== Egf – Pro-epidermal growth factor, Mus musculus ==

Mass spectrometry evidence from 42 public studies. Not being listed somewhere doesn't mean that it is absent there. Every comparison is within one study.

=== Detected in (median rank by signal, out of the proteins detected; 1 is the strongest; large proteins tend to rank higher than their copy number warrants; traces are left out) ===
  submandibular gland | no. 19 of 3600 (1 study)
  urine | no. 10 of 420 (9 studies, middle half 7 to 10)
  saliva | no. 180 of 2700 (1 study)
  tear fluid | no. 260 of 1300 (2 studies, 230 to 280)
  prostate | no. 1300 of 3100 (2 studies, 1200 to 1400)
  kidney | no. 2000 of 5700 (15 studies, middle half 1700 to 2600)
  glomerulus | no. 1800 of 4200 (3 studies, 1200 to 1900)
  glomeruli | no. 3100 of 9700 (1 study)
  kidney tubules | no. 2800 of 6600 (1 study)
  skeletal muscle | no. 2700 of 6100 (2 studies, 2400 to 3100)
  brain | no. 3800 of 8300 (2 studies, 3100 to 4500)
  NIH-3T3 cells | no. 3500 of 5700 (1 study)
  stomach | no. 4100 of 7700 (1 study)
  liver | no. 4300 of 8100 (2 studies, 3600 to 5100)
  cerebral cortex | no. 4300 of 6800 (1 study)
  pancreas | no. 5300 of 7900 (1 study)

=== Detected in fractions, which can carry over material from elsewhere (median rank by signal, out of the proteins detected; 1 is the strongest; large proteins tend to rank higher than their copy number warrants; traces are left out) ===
  prostate dorsolateral lobe, extracellular matrix | no. 270 of 1200 (1 study)

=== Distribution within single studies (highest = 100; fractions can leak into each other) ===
  kidney 100, brain 39, liver 27

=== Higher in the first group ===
  4 weeks vs 1 week of age, in kidney of C57BL/6J mice: 3.9× (n=10)

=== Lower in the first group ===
  sepsis-associated acute kidney injury vs sepsis without kidney injury, both 24 h after LPS, in kidney of adult male C57BL/6 mice: 1.7× (n=6)
  ischemia-reperfusion injury vs sham, both on control diet, in kidney of male mice: 1.6× (n=3)
  ischemia-reperfusion injury vs sham, both on methionine-deprived diet, in kidney of male mice: 2.2× (n=3)
  Pkd1nl/nl vs wild type, in extracted fraction of kidneys from mice: quantified only in wild type (n=4)
  liver-specific Uox knockout vs control, in kidney of mice with hepatocyte-specific Uox deletion and control mice: 1.5× (n=6)
  cerulein-induced acute pancreatitis vs sham, in pancreas of mice: 1.9× (n=6)

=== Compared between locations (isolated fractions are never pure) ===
  kidney vs brain, in Mus musculus: 2.3× higher (n=2)
  kidney vs brain, in Mus musculus: 2.5× higher (n=2)
  kidney vs liver, ZT10, in Mus musculus nuclear extract: quantified only in Kidney ZT10 (n=3)
  liver vs brain, in Mus musculus: 1.4× lower (n=2)

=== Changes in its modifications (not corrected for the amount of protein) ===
  S825 O-GalNAc glycosylation (P01132): Galnt3 knockout vs wild type, in submandibular gland of six-month-old male mice: 5.7× lower (n=2)
  S952 O-GalNAc glycosylation (P01132): Galnt3 knockout vs wild type, in submandibular gland of six-month-old male mice: 1.5× higher (n=2)
  T812 O-GalNAc glycosylation (P01132): Galnt3 knockout vs wild type, in submandibular gland of six-month-old male mice: 5.1× lower (n=2)
  T826 O-GalNAc glycosylation (P01132): Galnt3 knockout vs wild type, in submandibular gland of six-month-old male mice: 1.9× lower (n=2)